**Rattus norvegicus Dync1h1 (Cytoplasmic dynein 1 heavy chain 1) [P38650]**

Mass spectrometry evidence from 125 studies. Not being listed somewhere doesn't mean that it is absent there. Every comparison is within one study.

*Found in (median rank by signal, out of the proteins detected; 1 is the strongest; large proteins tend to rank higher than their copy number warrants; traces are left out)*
- lateral septum — rank 2 of 3800 (1 study)
- neurointermediate lobe of pituitary — rank 4 of 7400 (2 studies, 2 to 6)
- spermatocytes — rank 9 of 4300 (1 study)
- cardiomyocyte-neuron co-culture — rank 7 of 2500 (1 study)
- spermatids — rank 10 of 4200 (1 study)
- oligodendrocyte precursor cells — rank 10 of 3400 (1 study)
- Sertoli cells — rank 18 of 4400 (1 study)
- medial prefrontal cortex — rank 27 of 4500 (1 study)
- cardiac fibroblasts — rank 25 of 2800 (1 study)
- biotube graft — rank 21 of 1600 (1 study)
- cortical neurons — rank 36 of 3300 (2 studies, 11 to 62)
- hippocampus — rank 50 of 4400 (9 studies, middle half 12 to 110)
- INS-1 832/13 cells — rank 44 of 3200 (1 study)
- RCS cells — rank 47 of 3400 (1 study)
- medial amygdala — rank 57 of 4500 (1 study)
- neocortex — rank 50 of 3300 (1 study)
- R28 cells — rank 64 of 4200 (1 study)
- primitive heart tube — rank 84 of 7100 (1 study)
- frontal cortex — rank 77 of 5800 (2 studies, 6 to 150)
- INS-1 cells — rank 73 of 5000 (1 study)
- heart primordium — rank 93 of 7200 (1 study)
- astrocytes — rank 52 of 2200 (2 studies, 38 to 67)
- brain — rank 64 of 3200 (9 studies, middle half 40 to 240)
- cardiomyocytes — rank 84 of 3500 (4 studies, 15 to 970)
- left atrium — rank 110 of 5600 (1 study)
- right atrium — rank 120 of 5700 (1 study)
- NR8383 macrophages — rank 57 of 1300 (1 study)
- thymus — rank 110 of 3800 (1 study)
- prostate — rank 140 of 3900 (1 study)
- ependymal cells — rank 75 of 1100 (1 study)
- cochlea — rank 100 of 2000 (1 study)
- PC12 cells — rank 140 of 3600 (3 studies, 30 to 250)
- left ventricle — rank 170 of 5400 (1 study)
- trigeminal ganglion — rank 170 of 4800 (1 study)
- ovary — rank 120 of 2400 (1 study)
- INS-1E cells — rank 250 of 6300 (2 studies, 7 to 500)
- C6 cells — rank 120 of 1100 (2 studies, 76 to 160)
- colon — rank 160 of 1800 (1 study)
- nucleus accumbens — rank 280 of 5900 (2 studies, 45 to 520)
- right ventricle — rank 210 of 3200 (2 studies, 180 to 250)
- cerebellar white matter — rank 270 of 4900 (1 study)
- cerebral cortex — rank 260 of 3900 (1 study)
- cultured neuronal cells — rank 360 of 6300 (1 study)
- NR8383 cells — rank 280 of 3700 (2 studies, 54 to 510)
- cerebellum molecular layer — rank 340 of 5100 (1 study)
- heart ventricle — rank 220 of 2100 (1 study)
- lung — rank 360 of 5100 (3 studies, 82 to 460)
- spleen — rank 270 of 2600 (1 study)
- spinal dorsal horn — rank 220 of 1700 (1 study)
- spinal cord — rank 400 of 5500 (4 studies, 300 to 890)
- skin — rank 160 of 780 (1 study)
- heart left ventricle — rank 360 of 3300 (4 studies, 22 to 870)
- testis — rank 400 of 3000 (4 studies, 62 to 640)
- heart — rank 370 of 2100 (14 studies, middle half 320 to 600)
- retina — rank 190 of 520 (2 studies, 180 to 190)
- submandibular gland — rank 620 of 4700 (1 study)
- skeletal muscle — rank 470 of 2600 (2 studies, 260 to 680)
- kidney — rank 600 of 4000 (6 studies, 240 to 970)
- glomerulus — rank 800 of 6200 (1 study)
- bone marrow mesenchymal stromal cells — rank 950 of 7300 (1 study)
- liver — rank 620 of 3000 (14 studies, middle half 450 to 880)
- bronchoalveolar lavage fluid — rank 430 of 1100 (1 study)
- kidney tubules — rank 1000 of 5900 (1 study)
- plantaris muscle — rank 450 of 1100 (1 study)
- primary hepatocytes — rank 620 of 2200 (1 study)
- atrial cardiomyocytes — rank 920 of 4400 (1 study)
- muscle — rank 590 of 1400 (1 study)
- tibialis anterior muscle — rank 430 of 640 (1 study)
- visual cortex — rank 820 of 1900 (1 study)
- cerebrospinal fluid — rank 670 of 990 (1 study)
- urine — rank 990 of 1900 (1 study)

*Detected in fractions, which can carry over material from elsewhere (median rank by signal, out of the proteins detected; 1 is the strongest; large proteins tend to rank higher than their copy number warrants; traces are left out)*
- L6 myoblasts, membranes — rank 4 of 6200 (1 study)
- cultured neurons, membranes — rank 4 of 2300 (1 study)
- prefrontal cortex, synaptosomes — rank 5 of 1800 (1 study)
- frontal cortex, synaptosomes — rank 10 of 6700 (1 study)
- hippocampus, synaptoneurosomes — rank 10 of 3800 (1 study)
- PC12 cells, culture medium — rank 50 of 1600 (2 studies, 38 to 63)
- striatum, membranes — rank 90 of 2400 (1 study)
- right ventricle, mitochondria — rank 92 of 2500 (1 study)
- spermatids, manchette — rank 100 of 1700 (1 study)
- INS-1E cells, cytoplasm — rank 210 of 6800 (1 study)
- INS-1E cells, nucleus — rank 500 of 9300 (1 study)
- brain, synaptic vesicles — rank 250 of 2300 (2 studies, 200 to 300)
- cultured neuronal cells, culture medium — rank 340 of 2900 (1 study)
- heart, mitochondria — rank 180 of 790 (1 study)
- NR8383 cells, culture medium — rank 210 of 780 (1 study)
- INS-1E cells, membranes — rank 910 of 9300 (1 study)
- hippocampus, synaptosomes — rank 510 of 2100 (1 study)
- liver, microsomes — rank 900 of 5400 (1 study)

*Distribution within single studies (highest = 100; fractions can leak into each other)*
- brain 100, testis 58, lung 50, kidney 30, down to liver 11
- brain 100, testis 76, kidney 47, liver 27
- fractions of INS-1E cells: cytoplasm 100, nucleus 56, whole 32, membranes 17

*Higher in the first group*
- angiotumoroids of primary rat breast tumor cells co-cultured with adipose-derived microvascular fragments in low-attachment culture vs spheroids of primary rat breast tumor cells grown in low-attachment culture; angiotumoroid (tumor cells plus microvascular fragments) vs tumor cell spheroid: 1.6× (n=4)

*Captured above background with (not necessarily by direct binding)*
- anti-AKAP2 immunoprecipitations from primary rat cardiac fibroblasts; AKAP2 immunoprecipitation vs control IgG: quantified only in AKAP2 IP (n=3)
- streptavidin pull-downs from adult rat cardiomyocytes expressing Cavβ2b-V5-APEX2, treated with biotin-phenol; biotinylated (+H2O2) vs non-activated (-H2O2) Cavβ2b-APEX2 pull-down: quantified only in with H2O2 (n=3)

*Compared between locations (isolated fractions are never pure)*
- Rattus norvegicus; brain vs liver: 3.9× higher (n=3)
- Rattus norvegicus; C6 glioma cells vs astrocytes: 2.7× lower (n=11)
- femoral bone tissue of rats; defect callus with scaffold vs contralateral bone, diabetic rats, 21 days: 1.5× lower (n=4)
- Rattus norvegicus INS-1E cells; cytoplasm vs total lysate: 2.3× higher (n=3)
- Rattus norvegicus INS-1E cells; membrane fraction vs total lysate: 2.3× lower (n=3)
- Rattus norvegicus INS-1E cells; nucleus vs total lysate: 1.6× higher (n=3)
- Rattus norvegicus; kidney vs liver: 1.7× higher (n=3)
- Rattus norvegicus; liver vs brain: 9.2× lower (n=8, technical repeats)
- Rattus norvegicus; skeletal muscle vs liver, both fresh frozen: 1.7× higher (n=4)
- Rattus norvegicus; testis vs liver, both fresh frozen: 3.7× higher (n=4)
- Rattus norvegicus; testis vs liver: 2.7× higher (n=3)